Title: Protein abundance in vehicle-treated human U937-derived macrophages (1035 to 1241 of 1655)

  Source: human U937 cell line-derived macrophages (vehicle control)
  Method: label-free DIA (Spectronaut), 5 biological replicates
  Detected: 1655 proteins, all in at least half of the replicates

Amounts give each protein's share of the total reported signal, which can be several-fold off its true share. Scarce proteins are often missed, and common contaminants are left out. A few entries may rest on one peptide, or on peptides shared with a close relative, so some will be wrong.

  PIR – Pirin | 79 ppm
  MCCC1 – Methylcrotonoyl-CoA carboxylase subunit alpha, mitochondrial | 79 ppm
  STAT6 – Signal transducer and activator of transcription | 79 ppm
  RPF2 – Ribosome production factor 2 homolog | 78 ppm
  NSFL1C – NSFL1 cofactor p47 | 78 ppm
  GUSB – Beta-glucuronidase | 78 ppm
  GLS – Glutaminase kidney isoform, mitochondrial | 78 ppm
  CTNNBL1 – Beta-catenin-like protein 1 | 77 ppm
  ADSS2 – Adenylosuccinate synthetase isozyme 2 | 77 ppm
  VCL – Vinculin | 77 ppm
  EXOC3 – Exocyst complex component 3 | 76 ppm
  RFC1 – Replication factor C subunit 1 | 76 ppm
  DCP1B – cDNA FLJ57612, highly similar to mRNA decapping enzyme 1B (EC 3.-.-.-) | 76 ppm
  KTN1 – Kinectin | 76 ppm
  VAMP7 – Vesicle-associated membrane protein 7 | 76 ppm
  PPP6R3 – Serine/threonine-protein phosphatase 6 regulatory subunit 3 | 76 ppm
  MT-ATP6 – ATP synthase F(0) complex subunit a | 76 ppm
  COPZ1 – Coatomer subunit zeta-1 | 76 ppm
  IPO4 – Importin-4 | 75 ppm
  CDC40 – Pre-mRNA-processing factor 17 | 75 ppm
  TBRG4 – Protein TBRG4 | 75 ppm
  TNPO1 – Transportin-1 | 75 ppm
  TRIM56 – E3 ubiquitin-protein ligase TRIM56 | 74 ppm
  MLEC – Malectin | 74 ppm
  MDC1 – Mediator of DNA damage checkpoint protein 1 | 74 ppm
  AKR1A1 – Aldo-keto reductase family 1 member A1 | 74 ppm
  FKBP2 – Peptidyl-prolyl cis-trans isomerase FKBP2 | 74 ppm
  DNAJA2 – DnaJ homolog subfamily A member 2 | 74 ppm
  CDKN2AIP – CDKN2A-interacting protein | 74 ppm
  ARHGAP25 – Rho GTPase-activating protein 25 | 73 ppm
  DDX47 – Probable ATP-dependent RNA helicase DDX47 | 73 ppm
  CLNS1A – Methylosome subunit pICln | 73 ppm
  SAMM50 – Sorting and assembly machinery component 50 homolog | 73 ppm
  KIF5B – Kinesin-1 heavy chain | 73 ppm
  LRMDA – Leucine-rich melanocyte differentiation-associated protein | 73 ppm
  ATP6V0D1 – V-type proton ATPase subunit | 72 ppm
  SP100 – Nuclear autoantigen Sp-100 | 72 ppm
  ABHD17A – Protein ABHD17A | 72 ppm
  RTFDC1 – Protein RTF2 homolog | 72 ppm
  PRPF19 – Pre-mRNA-processing factor 19 | 72 ppm
  PEX19 – Peroxisomal biogenesis factor 19 | 72 ppm
  CUL2 – Cullin-2 | 72 ppm
  CDK2 – Cyclin-dependent kinase 2 | 72 ppm
  METTL14 – N6-adenosine-methyltransferase subunit METTL14 | 72 ppm
  MECR – Enoyl-[acyl-carrier-protein] reductase, mitochondrial | 72 ppm
  PBXIP1 – Pre-B-cell leukemia transcription factor-interacting protein 1 | 71 ppm
  LAMTOR3 – Ragulator complex protein LAMTOR3 | 71 ppm
  XRCC5 – X-ray repair cross-complementing protein 5 | 71 ppm
  BIRC6 – Dual E2 ubiquitin-conjugating enzyme/E3 ubiquitin-protein ligase BIRC6 | 71 ppm
  CNOT1 – CCR4-NOT transcription complex subunit 1 | 71 ppm
  FAM96A – Family with sequence similarity 96, member A, isoform CRA_a | 70 ppm
  PA2G4 – Proliferation-associated protein 2G4 | 70 ppm
  DHX9 – ATP-dependent RNA helicase A | 70 ppm
  SDS – L-serine dehydratase/L-threonine deaminase | 69 ppm
  UBP1 – Upstream-binding protein 1 | 68 ppm
  DDX5 – Probable ATP-dependent RNA helicase DDX5 | 68 ppm
  NBEA – Neurobeachin | 68 ppm
  TBCE – Tubulin-specific chaperone E | 68 ppm
  RAD21 – Double-strand-break repair protein rad21 homolog | 68 ppm
  SCFD1 – Sec1 family domain-containing protein 1 | 68 ppm
  SMIM11 – Small integral membrane protein 11 | 68 ppm
  NRAS – GTPase NRas | 68 ppm
  TTC7A – Tetratricopeptide repeat domain 7A, isoform CRA_a | 68 ppm
  IL16 – Pro-interleukin-16 | 68 ppm
  CUL4A – Cullin-4A | 68 ppm
  MYO5A – Unconventional myosin-Va | 67 ppm
  LTN1 – E3 ubiquitin-protein ligase listerin | 66 ppm
  PPA2 – Inorganic pyrophosphatase 2, mitochondrial | 66 ppm
  RGS14 – Regulator of G-protein signaling 14 | 65 ppm
  LMNA – Prelamin-A/C | 65 ppm
  PSMC4 – 26S proteasome regulatory subunit 6B | 65 ppm
  RSU1 – Ras suppressor protein 1 | 64 ppm
  RABGEF1 – Rab5 GDP/GTP exchange factor | 64 ppm
  PIK3R1 – Phosphatidylinositol 3-kinase regulatory subunit alpha | 64 ppm
  CTBP1 – C-terminal-binding protein 1 | 64 ppm
  INTS7 – Integrator complex subunit 7 | 64 ppm
  PPP4R1 – Serine/threonine-protein phosphatase 4 regulatory subunit 1 | 64 ppm
  GPS1 – COP9 signalosome complex subunit 1 | 64 ppm
  NTMT1 – N-terminal Xaa-Pro-Lys N-methyltransferase 1 | 63 ppm
  HEATR3 – HEAT repeat-containing protein 3 | 63 ppm
  USP9X – Ubiquitin carboxyl-terminal hydrolase 9X | 63 ppm
  PPIH – Peptidyl-prolyl cis-trans isomerase | 63 ppm
  PDCD10 – Programmed cell death 10, isoform CRA_b | 63 ppm
  NUP155 – Nuclear pore complex protein Nup155 | 63 ppm
  NELFB – Negative elongation factor B | 63 ppm
  SULT1A2 – Sulfotransferase | 62 ppm
  SF3B4 – Splicing factor 3B subunit 4 | 62 ppm
  RPL11 – Large ribosomal subunit protein uL5 | 62 ppm
  TOMM70 – Mitochondrial import receptor subunit TOM70 | 62 ppm
  CHAMP1 – Chromosome alignment-maintaining phosphoprotein 1 | 62 ppm
  QRICH1 – Transcriptional regulator QRICH1 | 62 ppm
  MYO9B – Unconventional myosin-IXb | 61 ppm
  SMARCA1 – Probable global transcription activator SNF2L1 | 61 ppm
  EIF2B3 – Translation initiation factor eIF-2B subunit gamma | 61 ppm
  ILKAP3 – Integrin-linked kinase associated phosphatase | 61 ppm
  MRPL17 – 39S ribosomal protein L17, mitochondrial | 61 ppm
  PSAT1 – Phosphoserine aminotransferase | 61 ppm
  BCL2 – Apoptosis regulator Bcl-2 | 60 ppm
  ZBTB8OS – Protein archease | 60 ppm
  EIF3M – Eukaryotic translation initiation factor 3 subunit M | 60 ppm
  C2orf69 – Mitochondrial protein C2orf69 | 60 ppm
  TBC1D13 – TBC1 domain family member 13 | 60 ppm
  GLRX3 – Glutaredoxin-3 | 60 ppm
  DAD1 – Dolichyl-diphosphooligosaccharide--protein glycosyltransferase subunit DAD1 | 60 ppm
  CARD9 – Caspase recruitment domain-containing protein 9 | 59 ppm
  ACTL8 – Actin-like protein 8 | 59 ppm
  ALDH18A1 – Delta-1-pyrroline-5-carboxylate synthase | 59 ppm
  GLB1 – Beta-galactosidase | 59 ppm
  LRRC40 – Leucine-rich repeat-containing protein 40 | 59 ppm
  IGF2R – Cation-independent mannose-6-phosphate receptor | 59 ppm
  EXOSC10 – Exosome complex component 10 | 58 ppm
  MGAM – Maltase-glucoamylase, intestinal | 58 ppm
  PPID – Peptidyl-prolyl cis-trans isomerase D | 57 ppm
  WASHC4 – WASH complex subunit 4 | 57 ppm
  UBE2G1 – Ubiquitin-conjugating enzyme E2 G1 | 57 ppm
  MROH1 – Maestro heat-like repeat-containing protein family member 1 | 57 ppm
  TRADD – Tumor necrosis factor receptor type 1-associated DEATH domain protein | 57 ppm
  RMND5A – E3 ubiquitin-protein transferase RMND5A | 57 ppm
  CDK5RAP3 – CDK5 regulatory subunit-associated protein 3 | 57 ppm
  NGLY1 – Peptide-N(4)-(N-acetyl-beta-glucosaminyl)asparagine amidase | 56 ppm
  STK26 – Serine/threonine-protein kinase 26 | 56 ppm
  EIF4E – Eukaryotic translation initiation factor 4E | 56 ppm
  RBM42 – RNA-binding protein 42 | 56 ppm
  GRAMD4 – GRAM domain-containing protein 4 | 56 ppm
  ERP44 – Endoplasmic reticulum resident protein 44 | 56 ppm
  ARHGEF1 – Rho guanine nucleotide exchange factor 1 | 56 ppm
  TBL1XR1 – F-box-like/WD repeat-containing protein TBL1XR1 | 55 ppm
  CACYBP – Calcyclin-binding protein | 55 ppm
  RPL34 – Large ribosomal subunit protein eL34 | 55 ppm
  HS1BP3 – HCLS1-binding protein 3 | 55 ppm
  EIF2B1 – Translation initiation factor eIF-2B subunit alpha | 55 ppm
  EHD2 – EH domain-containing protein 2 | 55 ppm
  DERL1 – Derlin | 55 ppm
  RBM45 – RNA-binding protein 45 | 55 ppm
  TRMT61A – tRNA (adenine(58)-N(1))-methyltransferase catalytic subunit TRMT61A | 54 ppm
  TAOK3 – Serine/threonine-protein kinase TAO3 | 54 ppm
  RAP2C – Ras-related protein Rap-2c | 54 ppm
  LIG3 – DNA ligase 3 | 54 ppm
  POLE4 – DNA polymerase epsilon subunit 4 | 54 ppm
  DHX30 – Putative ATP-dependent RNA helicase DHX30 | 54 ppm
  ATXN10 – Ataxin-10 | 54 ppm
  PSMD5 – 26S proteasome non-ATPase regulatory subunit 5 | 54 ppm
  RPE – Ribulose-phosphate 3-epimerase | 54 ppm
  RMDN3 – Regulator of microtubule dynamics protein 3 | 54 ppm
  ALOX5AP – Arachidonate 5-lipoxygenase-activating protein | 53 ppm
  RBMX – RNA-binding motif protein, X chromosome | 53 ppm
  DLAT – Acetyltransferase component of pyruvate dehydrogenase complex | 53 ppm
  SRSF2 – Serine/arginine-rich-splicing factor 2 | 53 ppm
  PGM1 – Phosphoglucomutase-1 | 53 ppm
  LAIR1 – Leukocyte-associated immunoglobulin-like receptor 1 | 53 ppm
  R3HCC1L – Coiled-coil domain-containing protein R3HCC1L | 53 ppm
  ANAPC13 – Anaphase-promoting complex subunit 13 | 53 ppm
  THOC6 – THO complex subunit 6 | 52 ppm
  NOB1 – RNA-binding protein NOB1 | 52 ppm
  C8orf82 – UPF0598 protein C8orf82 | 52 ppm
  TUBGCP2 – Gamma-tubulin complex component | 52 ppm
  C12orf43 – Protein CUSTOS | 52 ppm
  FANCD2 – Fanconi anemia group D2 protein | 52 ppm
  FTO – Alpha-ketoglutarate-dependent dioxygenase FTO | 52 ppm
  SIRT3 – NAD-dependent protein deacetylase sirtuin-3, mitochondrial | 51 ppm
  ARHGAP45 – Rho GTPase-activating protein 45 | 51 ppm
  VIRMA – Protein virilizer homolog | 51 ppm
  USP19 – Ubiquitin carboxyl-terminal hydrolase 19 | 51 ppm
  EIF3B – Eukaryotic translation initiation factor 3 subunit B | 51 ppm
  NOC4L – Nucleolar complex protein 4 homolog | 51 ppm
  SNX12 – Sorting nexin-12 | 51 ppm
  TIGAR – Fructose-2,6-bisphosphatase TIGAR | 51 ppm
  PRMT3 – Protein arginine N-methyltransferase 3 | 51 ppm
  PSMD7 – 26S proteasome non-ATPase regulatory subunit 7 | 50 ppm
  ATG2A – Autophagy-related protein 2 homolog A | 50 ppm
  DBT – Lipoamide acyltransferase component of branched-chain alpha-keto acid dehydrogenase complex, mitochondrial | 49 ppm
  IRGQ – Immunity-related GTPase family Q protein | 49 ppm
  LTA4H – Leukotriene A-4 hydrolase | 49 ppm
  SREK1 – Splicing regulatory glutamine/lysine-rich protein 1 | 49 ppm
  SLC1A3 – Amino acid transporter | 49 ppm
  PRORP – Mitochondrial ribonuclease P catalytic subunit | 49 ppm
  PFAS – Phosphoribosylformylglycinamidine synthase | 48 ppm
  ACSL1 – Long-chain-fatty-acid--CoA ligase 1 | 48 ppm
  MTPN – Myotrophin | 48 ppm
  ECM1 – Extracellular matrix protein 1 | 47 ppm
  DDX20 – Probable ATP-dependent RNA helicase DDX20 | 47 ppm
  TELO2 – Telomere length regulation protein TEL2 homolog | 47 ppm
  TUBB2A – Tubulin beta-2A chain | 47 ppm
  DEK – Protein DEK | 47 ppm
  ZC3H11A – Zinc finger CCCH domain-containing protein 11A | 46 ppm
  RPS12 – Small ribosomal subunit protein eS12 | 46 ppm
  MAK16 – Protein MAK16 homolog | 46 ppm
  ASNS – Asparagine synthetase [glutamine-hydrolyzing] | 46 ppm
  TYMS – Thymidylate synthase | 46 ppm
  LETM1 – Mitochondrial proton/calcium exchanger protein | 46 ppm
  CCND3 – G1/S-specific cyclin-D3 | 46 ppm
  DHPS – Deoxyhypusine synthase | 46 ppm
  TWF2 – Twinfilin-2 | 46 ppm
  WWP2 – NEDD4-like E3 ubiquitin-protein ligase WWP2 | 45 ppm
  MRPL47 – Large ribosomal subunit protein uL29m | 45 ppm
  CYBA – Cytochrome b-245 light chain | 45 ppm
  NASP – Nuclear autoantigenic sperm protein | 45 ppm
  CD180 – CD180 antigen | 44 ppm
  PIGN – GPI ethanolamine phosphate transferase 1 | 44 ppm
  MED14 – Mediator of RNA polymerase II transcription subunit 14 | 44 ppm
  UBE3C – Ubiquitin-protein ligase E3C | 44 ppm
  PIK3R4 – Phosphoinositide 3-kinase regulatory subunit 4 | 44 ppm
  UHRF1 – E3 ubiquitin-protein ligase UHRF1 | 44 ppm
  PSMD13 – 26S proteasome non-ATPase regulatory subunit 13 | 43 ppm
  AGO2 – Protein argonaute-2 | 43 ppm
  DNAJC19 – Mitochondrial import inner membrane translocase subunit TIM14 | 42 ppm
  GTF2H1 – General transcription factor IIH subunit 1 | 42 ppm